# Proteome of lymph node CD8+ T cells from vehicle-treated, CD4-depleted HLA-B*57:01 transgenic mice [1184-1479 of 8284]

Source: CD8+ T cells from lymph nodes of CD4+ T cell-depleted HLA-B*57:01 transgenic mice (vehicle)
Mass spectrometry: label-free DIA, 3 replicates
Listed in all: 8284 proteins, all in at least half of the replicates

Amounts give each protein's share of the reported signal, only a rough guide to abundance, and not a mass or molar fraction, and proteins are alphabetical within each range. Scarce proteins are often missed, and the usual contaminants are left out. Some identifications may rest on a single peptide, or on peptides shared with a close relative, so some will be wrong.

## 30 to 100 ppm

| Gene | Accession | Protein name |
| --- | --- | --- |
| Aarsd1 | Q3THG9 | Alanyl-tRNA editing protein Aarsd1 |
| Abce1 | P61222 | ATP-binding cassette sub-family E member 1 |
| Acot7 | Q91V12 | Cytosolic acyl coenzyme A thioester hydrolase |
| Actr1a | P61164 | Alpha-centractin |
| Adh5 | P28474 | Alcohol dehydrogenase class-3 |
| Ado | Q6PDY2 | 2-aminoethanethiol dioxygenase |
| Afg3l2 | Q8JZQ2 | Mitochondrial inner membrane m-AAA protease component AFG3L2 |
| Ahsa1 | Q8BK64 | Activator of 90 kDa heat shock protein ATPase homolog 1 |
| Aimp2 | Q8R010 | Aminoacyl tRNA synthase complex-interacting multifunctional protein 2 |
| Akap13 | E9Q394 | A-kinase anchor protein 13 |
| Alkbh8 | Q80Y20 | tRNA (carboxymethyluridine(34)-5-O)-methyltransferase ALKBH8 |
| Ap1s2 | Q9DB50 | AP-1 complex subunit sigma-2 |
| Ap2a2 | P17427 | AP-2 complex subunit alpha-2 |
| Ap3d1 | O54774 | AP-3 complex subunit delta-1 |
| Arhgap30 | Q640N3 | Rho GTPase-activating protein 30 |
| Arl1 | P61211 | ADP-ribosylation factor-like protein 1 |
| Arl3 | Q9WUL7 | ADP-ribosylation factor-like protein 3 |
| Asrgl1 | Q8C0M9 | Isoaspartyl peptidase/L-asparaginase |
| Atad3a | Q925I1 | ATPase family AAA domain-containing protein 3A |
| Atg3 | Q9CPX6 | Ubiquitin-like-conjugating enzyme ATG3 |
| Atl3 | Q91YH5 | Atlastin-3 |
| Atp5mg | Q9CPQ8 | ATP synthase F(0) complex subunit g, mitochondrial |
| Atp6v1a | P50516 | V-type proton ATPase catalytic subunit A |
| B4galnt1 | Q09200 | Beta-1,4 N-acetylgalactosaminyltransferase 1 |
| Bacc1 | Q9DCT6 | BPTF-associated chromatin complex component 1 |
| Bag1 | Q60739 | BAG family molecular chaperone regulator 1 |
| Baz1b | Q9Z277 | Tyrosine-protein kinase BAZ1B |
| Bcas2 | Q9D287 | Pre-mRNA-splicing factor SPF27 |
| Bcl7b | Q921K9 | B-cell CLL/lymphoma 7 protein family member B |
| Bles03 | Q8VD62 | UPF0696 protein C11orf68 homolog |
| Blmh | Q8R016 | Bleomycin hydrolase |
| Bphl | Q8R164 | Serine hydrolase BPHL |
| Cab39 | Q06138 | Calcium-binding protein 39 |
| Capg | P24452 | Macrophage-capping protein |
| Casp8 | O89110 | Caspase-8 |
| Cc2d1b | Q8BRN9 | Coiled-coil and C2 domain-containing protein 1B |
| Ccdc86 | Q9JJ89 | Coiled-coil domain-containing protein 86 |
| Cd2bp2 | Q9CWK3 | CD2 antigen cytoplasmic tail-binding protein 2 |
| Cd48 | P18181 | CD48 antigen |
| Cd6 | Q61003 | T-cell differentiation antigen CD6 |
| Cenpa | O35216 | Histone H3-like centromeric protein A |
| Cep104 | Q80V31 | Centrosomal protein of 104 kDa |
| Chchd3 | Q9CRB9 | MICOS complex subunit Mic19 |
| Chmp4b | Q9D8B3 | Charged multivesicular body protein 4b |
| Cope | O89079 | Coatomer subunit epsilon |
| Cops4 | O88544 | COP9 signalosome complex subunit 4 |
| Cops5 | O35864 | COP9 signalosome complex subunit 5 |
| Cops6 | O88545 | COP9 signalosome complex subunit 6 |
| Cops8 | Q8VBV7 | COP9 signalosome complex subunit 8 |
| Cpsf3 | Q9QXK7 | Cleavage and polyadenylation specificity factor subunit 3 |
| Cpt1a | P97742 | Carnitine O-palmitoyltransferase 1, liver isoform |
| Cr1l | Q64735 | Complement component receptor 1-like protein |
| Crip1 | P63254 | Cysteine-rich protein 1 |
| Csnk1a1 | Q8BK63 | Casein kinase I isoform alpha |
| Cstf1 | Q99LC2 | Cleavage stimulation factor subunit 1 |
| Cstf2 | Q8BIQ5 | Cleavage stimulation factor subunit 2 |
| Cstf3 | Q99LI7 | Cleavage stimulation factor subunit 3 |
| Ctcf | Q61164 | Transcriptional repressor CTCF |
| Cul3 | Q9JLV5 | Cullin-3 |
| Cuta | Q9CQ89 | Protein CutA |
| Cybc1 | Q3TYS2 | Cytochrome b-245 chaperone 1 |
| Cyth4 | Q80YW0 | Cytohesin-4 |
| Dbt | P53395 | Lipoamide acyltransferase component of branched-chain alpha-keto acid dehydrogenase complex, mitochondrial |
| Dcaf1 | Q80TR8 | DDB1- and CUL4-associated factor 1 |
| Ddx19a | Q61655 | ATP-dependent RNA helicase DDX19A |
| Ddx27 | Q921N6 | Probable ATP-dependent RNA helicase DDX27 |
| Ddx6 | P54823 | Probable ATP-dependent RNA helicase DDX6 |
| Decr1 | Q9CQ62 | 2,4-dienoyl-CoA reductase [(3E)-enoyl-CoA-producing], mitochondrial |
| Denr | Q9CQJ6 | Density-regulated protein |
| Derpc | P0CG14 | Decreased expression in renal and prostate cancer protein |
| Dhrs7 | Q9CXR1 | Dehydrogenase/reductase SDR family member 7 |
| Dis3 | Q9CSH3 | Exosome complex exonuclease RRP44 |
| Dlat | Q8BMF4 | Dihydrolipoyllysine-residue acetyltransferase component of pyruvate dehydrogenase complex, mitochondrial |
| Dnajb11 | Q99KV1 | DnaJ homolog subfamily B member 11 |
| Dnajc7 | Q9QYI3 | DnaJ homolog subfamily C member 7 |
| Dnajc9 | Q91WN1 | DnaJ homolog subfamily C member 9 |
| Dnmt1 | P13864 | DNA (cytosine-5)-methyltransferase 1 |
| Dock8 | Q8C147 | Dedicator of cytokinesis protein 8 |
| Dr1 | Q91WV0 | Protein Dr1 |
| Dync1li1 | Q8R1Q8 | Cytoplasmic dynein 1 light intermediate chain 1 |
| Efhd2 | Q9D8Y0 | EF-hand domain-containing protein D2 |
| Ehd1 | Q9WVK4 | EH domain-containing protein 1 |
| Eif1 | P48024 | Eukaryotic translation initiation factor 1 |
| Eif1ax | Q8BMJ3 | Eukaryotic translation initiation factor 1A, X-chromosomal |
| Eif4g1 | Q6NZJ6 | Eukaryotic translation initiation factor 4 gamma 1 |
| Eif4g2 | Q62448 | Eukaryotic translation initiation factor 4 gamma 2 |
| Elob | P62869 | Elongin-B |
| Emb | P21995 | Embigin |
| Emg1 | O35130 | Ribosomal RNA small subunit methyltransferase NEP1 |
| Ensa | P60840 | Alpha-endosulfine |
| Erp29 | P57759 | Endoplasmic reticulum resident protein 29 |
| Esyt2 | Q3TZZ7 | Extended synaptotagmin-2 |
| Fam136a | Q9CR98 | Protein FAM136A |
| Fam162a | Q9D6U8 | Protein FAM162A |
| Fkbp5 | Q64378 | Peptidyl-prolyl cis-trans isomerase FKBP5 |
| Fkbp8 | O35465 | Peptidyl-prolyl cis-trans isomerase FKBP8 |
| Flii | Q9JJ28 | Protein flightless-1 homolog |
| Flnb | Q80X90 | Filamin-B |
| Fnbp1 | Q80TY0 | Formin-binding protein 1 |
| Foxk1 | P42128 | Forkhead box protein K1 |
| Ftl1 | P29391 | Ferritin light chain 1 |
| Fyn | P39688 | Tyrosine-protein kinase Fyn |
| Gbp6 | A0A0G2JDV3 | Guanylate-binding protein 6 |
| Gbp7 | Q91Z40 | Guanylate-binding protein 7 |
| Gdi1 | P50396 | Rab GDP dissociation inhibitor alpha |
| Gk | Q64516 | Glycerol kinase |
| Glrx3 | Q9CQM9 | Glutaredoxin-3 |
| Gmfb | Q9CQI3 | Glia maturation factor beta |
| Gnl3 | Q8CI11 | Guanine nucleotide-binding protein-like 3 |
| Gpd2 | Q64521 | Glycerol-3-phosphate dehydrogenase, mitochondrial |
| Gps1 | Q99LD4 | COP9 signalosome complex subunit 1 |
| Grpel1 | Q99LP6 | GrpE protein homolog 1, mitochondrial |
| Guf1 | Q8C3X4 | Translation factor Guf1, mitochondrial |
| H2-Aa | P14434 | H-2 class II histocompatibility antigen, A-B alpha chain |
| Hacd3 | Q8K2C9 | Very-long-chain (3R)-3-hydroxyacyl-CoA dehydratase 3 |
| Hbb-b1 | P02088 | Hemoglobin subunit beta-1 |
| Hdgfl2 | Q3UMU9 | Hepatoma-derived growth factor-related protein 2 |
| Hibch | Q8QZS1 | 3-hydroxyisobutyryl-CoA hydrolase, mitochondrial |
| Hpf1 | Q8CFE2 | Histone PARylation factor 1 |
| Hsd17b12 | O70503 | Very-long-chain 3-oxoacyl-CoA reductase |
| Hsd17b8 | P50171 | (3R)-3-hydroxyacyl-CoA dehydrogenase |
| Iah1 | Q9DB29 | Isoamyl acetate-hydrolyzing esterase 1 homolog |
| Iap | P03975 | IgE-binding protein |
| Ifi35 | Q9D8C4 | Interferon-induced 35 kDa protein homolog |
| Ikbkg | O88522 | NF-kappa-B essential modulator |
| Ilkap | Q8R0F6 | Integrin-linked kinase-associated serine/threonine phosphatase 2C |
| Ipcef1 | Q5DU31 | Interactor protein for cytohesin exchange factors 1 |
| Isyna1 | Q9JHU9 | Inositol-3-phosphate synthase 1 |
| Kif5b | Q61768 | Kinesin-1 heavy chain |
| Kras | P32883 | GTPase KRas |
| Lamtor1 | Q9CQ22 | Ragulator complex protein LAMTOR1 |
| Limd1 | Q9QXD8 | LIM domain-containing protein 1 |
| Madd | Q80U28 | MAP kinase-activating death domain protein |
| Map2k1 | P31938 | Dual specificity mitogen-activated protein kinase kinase 1 |
| Mars1 | Q68FL6 | Methionine--tRNA ligase, cytoplasmic |
| Mesd | Q9ERE7 | LRP chaperone MESD |
| Mettl26 | Q9DCS2 | Methyltransferase-like 26 |
| Mob2 | Q8VI63 | MOB kinase activator 2 |
| Mrpl12 | Q9DB15 | Large ribosomal subunit protein bL12m |
| Mrpl21 | Q9D1N9 | Large ribosomal subunit protein bL21m |
| Mrps22 | Q9CXW2 | Small ribosomal subunit protein mS22 |
| Mrto4 | Q9D0I8 | mRNA turnover protein 4 homolog |
| Msh6 | P54276 | DNA mismatch repair protein Msh6 |
| mt-Nd3 | P03899 | NADH-ubiquinone oxidoreductase chain 3 |
| Mtif3 | Q9CZD5 | Translation initiation factor IF-3, mitochondrial |
| Mtx1 | P47802 | Metaxin-1 |
| Naca | P70670 | Nascent polypeptide-associated complex subunit alpha, muscle-specific form |
| Nae1 | Q8VBW6 | NEDD8-activating enzyme E1 regulatory subunit |
| Nasp | Q99MD9 | Nuclear autoantigenic sperm protein |
| Nceh1 | Q8BLF1 | Neutral cholesterol ester hydrolase 1 |
| Nck1 | Q99M51 | SH2/SH3 adapter protein Nck1 |
| Ndufa10 | Q99LC3 | NADH dehydrogenase [ubiquinone] 1 alpha subcomplex subunit 10, mitochondrial |
| Ndufa6 | Q9CQZ5 | NADH dehydrogenase [ubiquinone] 1 alpha subcomplex subunit 6 |
| Ndufb2 | Q9CPU2 | NADH dehydrogenase [ubiquinone] 1 beta subcomplex subunit 2, mitochondrial |
| Ndufb4 | Q9CQC7 | NADH dehydrogenase [ubiquinone] 1 beta subcomplex subunit 4 |
| Ndufb9 | Q9CQJ8 | NADH dehydrogenase [ubiquinone] 1 beta subcomplex subunit 9 |
| Ndufs6 | P52503 | NADH dehydrogenase [ubiquinone] iron-sulfur protein 6, mitochondrial |
| Nedd8 | P29595 | Ubiquitin-like protein NEDD8 |
| Nit1 | Q8VDK1 | Deaminated glutathione amidase |
| Nit2 | Q9JHW2 | Omega-amidase NIT2 |
| Npepps | Q11011 | Puromycin-sensitive aminopeptidase |
| Nrf1 | Q9WU00 | Nuclear respiratory factor 1 |
| Nucb1 | Q02819 | Nucleobindin-1 |
| Nup133 | Q8R0G9 | Nuclear pore complex protein Nup133 |
| Nup155 | Q99P88 | Nuclear pore complex protein Nup155 |
| Nup58 | Q8R332 | Nucleoporin p58/p45 |
| Nup93 | Q8BJ71 | Nuclear pore complex protein Nup93 |
| Nxt1 | Q9QZV9 | NTF2-related export protein 1 |
| Oat | P29758 | Ornithine aminotransferase, mitochondrial |
| Otulinl | Q3TVP5 | Inactive ubiquitin thioesterase OTULINL |
| P4ha1 | Q60715 | Prolyl 4-hydroxylase subunit alpha-1 |
| Pbdc1 | Q9D0B6 | Protein PBDC1 |
| Pcbd2 | Q9CZL5 | Pterin-4-alpha-carbinolamine dehydratase 2 |
| Pcca | Q91ZA3 | Propionyl-CoA carboxylase alpha chain, mitochondrial |
| Pccb | Q99MN9 | Propionyl-CoA carboxylase beta chain, mitochondrial |
| Pcmt1 | P23506 | Protein-L-isoaspartate(D-aspartate) O-methyltransferase |
| Pcyt2 | Q922E4 | Ethanolamine-phosphate cytidylyltransferase |
| Pes1 | Q9EQ61 | Pescadillo homolog |
| Pfdn6 | Q03958 | Prefoldin subunit 6 |
| Pfkl | P12382 | ATP-dependent 6-phosphofructokinase, liver type |
| Pgam5 | Q8BX10 | Serine/threonine-protein phosphatase PGAM5, mitochondrial |
| Pgrmc2 | Q80UU9 | Membrane-associated progesterone receptor component 2 |
| Pin1 | Q9QUR7 | Peptidyl-prolyl cis-trans isomerase NIMA-interacting 1 |
| Pip4k2b | Q80XI4 | Phosphatidylinositol 5-phosphate 4-kinase type-2 beta |
| Pitrm1 | Q8K411 | Presequence protease, mitochondrial |
| Plaa | P27612 | Phospholipase A-2-activating protein |
| Plgrkt | Q9D3P8 | Plasminogen receptor (KT) |
| Pold1 | P52431 | DNA polymerase delta catalytic subunit |
| Polr2c | P97760 | DNA-directed RNA polymerase II subunit RPB3 |
| Ppig | A2AR02 | Peptidyl-prolyl cis-trans isomerase G |
| Ppme1 | Q8BVQ5 | Protein phosphatase methylesterase 1 |
| Ppp1r18 | Q8BQ30 | Phostensin |
| Ppp2r2a | Q6P1F6 | Serine/threonine-protein phosphatase 2A 55 kDa regulatory subunit B alpha isoform |
| Ppp2r5a | Q6PD03 | Serine/threonine-protein phosphatase 2A 56 kDa regulatory subunit alpha isoform |
| Ppp3cb | P48453 | Serine/threonine-protein phosphatase 2B catalytic subunit beta isoform |
| Prex1 | Q69ZK0 | Phosphatidylinositol 3,4,5-trisphosphate-dependent Rac exchanger 1 protein |
| Prkcb | P68404 | Protein kinase C beta type |
| Prkd2 | Q8BZ03 | Serine/threonine-protein kinase D2 |
| Prpf38a | Q4FK66 | Pre-mRNA-splicing factor 38A |
| Psmc3 | O88685 | 26S proteasome regulatory subunit 6A |
| Psmd4 | O35226 | 26S proteasome non-ATPase regulatory subunit 4 |
| Psmd8 | Q9CX56 | 26S proteasome non-ATPase regulatory subunit 8 |
| Psmd9 | Q9CR00 | 26S proteasome non-ATPase regulatory subunit 9 |
| Psmg1 | Q9JK23 | Proteasome assembly chaperone 1 |
| Pstpip1 | P97814 | Proline-serine-threonine phosphatase-interacting protein 1 |
| Ptpn2 | Q06180 | Tyrosine-protein phosphatase non-receptor type 2 |
| Pura | P42669 | Transcriptional activator protein Pur-alpha |
| Pycr3 | Q9DCC4 | Pyrroline-5-carboxylate reductase 3 |
| Rabif | Q91X96 | Guanine nucleotide exchange factor MSS4 |
| Rbm22 | Q8BHS3 | Pre-mRNA-splicing factor RBM22 |
| Rbm27 | Q5SFM8 | RNA-binding protein 27 |
| Rcsd1 | Q3UZA1 | CapZ-interacting protein |
| Rela | Q04207 | Transcription factor p65 |
| Rer1 | Q9CQU3 | Protein RER1 |
| Rfc3 | Q8R323 | Replication factor C subunit 3 |
| Ripk2 | P58801 | Receptor-interacting serine/threonine-protein kinase 2 |
| Rnaseh2a | Q9CWY8 | Ribonuclease H2 subunit A |
| Rpl37a | P61514 | Large ribosomal subunit protein eL43 |
| Rpp30 | O88796 | Ribonuclease P protein subunit p30 |
| Rrp12 | Q6P5B0 | RRP12-like protein |
| Rsu1 | Q01730 | Ras suppressor protein 1 |
| RtcA | Q9D7H3 | RNA 3'-terminal phosphate cyclase |
| RTRAF | Q9CQE8 | RNA transcription, translation and transport factor protein |
| Safb2 | Q80YR5 | Scaffold attachment factor B2 |
| Satb1 | Q60611 | DNA-binding protein SATB1 |
| Sbds | P70122 | Ribosome maturation protein SBDS |
| Sdhc | Q9CZB0 | Succinate dehydrogenase cytochrome b560 subunit, mitochondrial |
| Sec23ip | Q6NZC7 | SEC23-interacting protein |
| Sec61b | Q9CQS8 | Protein transport protein Sec61 subunit beta |
| Sec62 | Q8BU14 | Translocation protein SEC62 |
| Seh1l | Q8R2U0 | Nucleoporin SEH1 |
| Senp7 | Q8BUH8 | Sentrin-specific protease 7 |
| Sf3b6 | P59708 | Splicing factor 3B subunit 6 |
| Skap1 | Q3UUV5 | Src kinase-associated phosphoprotein 1 |
| Skic8 | Q9ERF3 | Superkiller complex protein 8 |
| Slx9 | P58468 | Ribosome biogenesis protein SLX9 homolog |
| Smarcb1 | Q9Z0H3 | SWI/SNF-related matrix-associated actin-dependent regulator of chromatin subfamily B member 1 |
| Smarcd2 | Q99JR8 | SWI/SNF-related matrix-associated actin-dependent regulator of chromatin subfamily D member 2 |
| Smarce1 | O54941 | SWI/SNF-related matrix-associated actin-dependent regulator of chromatin subfamily E member 1 |
| Snrpc | Q62241 | U1 small nuclear ribonucleoprotein C |
| Snx1 | Q9WV80 | Sorting nexin-1 |
| Snx6 | Q6P8X1 | Sorting nexin-6 |
| Snx9 | Q91VH2 | Sorting nexin-9 |
| Son | Q9QX47 | Protein SON |
| Srprb | P47758 | Signal recognition particle receptor subunit beta |
| Srsf4 | Q8VE97 | Serine/arginine-rich splicing factor 4 |
| Srsf9 | Q9D0B0 | Serine/arginine-rich splicing factor 9 |
| Stat4 | P42228 | Signal transducer and activator of transcription 4 |
| Stat5b | P42232 | Signal transducer and activator of transcription 5B |
| Stim1 | P70302 | Stromal interaction molecule 1 |
| Stt3b | Q3TDQ1 | Dolichyl-diphosphooligosaccharide--protein glycosyltransferase subunit STT3B |
| Sympk | Q80X82 | Symplekin |
| Synj2bp | Q9D6K5 | Synaptojanin-2-binding protein |
| Tars1 | Q9D0R2 | Threonine--tRNA ligase 1, cytoplasmic |
| Tbc1d10c | Q8C9V1 | Carabin |
| Tbl1x | Q9QXE7 | F-box-like/WD repeat-containing protein TBL1X |
| Tdrp | Q8C5P7 | Testis development-related protein |
| Thop1 | Q8C1A5 | Thimet oligopeptidase |
| Thumpd3 | P97770 | tRNA (guanine(6)-N(2))-methyltransferase THUMP3 |
| Thyn1 | Q91YJ3 | Thymocyte nuclear protein 1 |
| Timm10 | P62073 | Mitochondrial import inner membrane translocase subunit Tim10 |
| Timm13 | P62075 | Mitochondrial import inner membrane translocase subunit Tim13 |
| Timm8b | P62077 | Mitochondrial import inner membrane translocase subunit Tim8 B |
| Tm9sf2 | P58021 | Transmembrane 9 superfamily member 2 |
| Tm9sf4 | Q8BH24 | Transmembrane 9 superfamily member 4 |
| Tmed10 | Q9D1D4 | Transmembrane emp24 domain-containing protein 10 |
| Tmem109 | Q3UBX0 | Voltage-gated monoatomic cation channel TMEM109 |
| Tmem14c | Q9CQN6 | Transmembrane protein 14C |
| Tmem167a | Q9CR64 | Protein kish-A |
| Tmx4 | Q8C0L0 | Thioredoxin-related transmembrane protein 4 |
| Tnpo3 | Q6P2B1 | Transportin-3 |
| Tomm40 | Q9QYA2 | Mitochondrial import receptor subunit TOM40 homolog |
| Trim56 | Q80VI1 | E3 ubiquitin-protein ligase TRIM56 |
| Trip12 | G5E870 | E3 ubiquitin-protein ligase TRIP12 |
| Trmt112 | Q9DCG9 | Multifunctional methyltransferase subunit TRM112-like protein |
| Tsr1 | Q5SWD9 | Pre-rRNA-processing protein TSR1 homolog |
| Ttc1 | Q91Z38 | Tetratricopeptide repeat protein 1 |
| U2surp | Q6NV83 | U2 snRNP-associated SURP motif-containing protein |
| Ube2h | P62257 | Ubiquitin-conjugating enzyme E2 H |
| Ube2z | Q3UE37 | Ubiquitin-conjugating enzyme E2 Z |
| Ublcp1 | Q8BGR9 | Ubiquitin-like domain-containing CTD phosphatase 1 |
| Ufl1 | Q8CCJ3 | E3 UFM1-protein ligase 1 |
| Usp14 | Q9JMA1 | Ubiquitin carboxyl-terminal hydrolase 14 |
| Vat1 | Q62465 | Synaptic vesicle membrane protein VAT-1 homolog |
| Vps26b | Q8C0E2 | Vacuolar protein sorting-associated protein 26B |
| Vps36 | Q91XD6 | Vacuolar protein-sorting-associated protein 36 |
| Vrk3 | Q8K3G5 | Serine/threonine-protein kinase VRK3 |
| Was | P70315 | Actin nucleation-promoting factor WAS |
| Wdr43 | Q6ZQL4 | WD repeat-containing protein 43 |
| Wdr5 | P61965 | WD repeat-containing protein 5 |
| Wdr89 | Q9D0R9 | WD repeat-containing protein 89 |
| Xrcc6 | P23475 | X-ray repair cross-complementing protein 6 |
| Zfp646 | Q6NV66 | Zinc finger protein 646 |
| Zmat2 | Q9CPW7 | Zinc finger matrin-type protein 2 |
| Znf148 | Q61624 | Zinc finger protein 148 |
| Znf593 | Q9DB42 | Zinc finger protein 593 |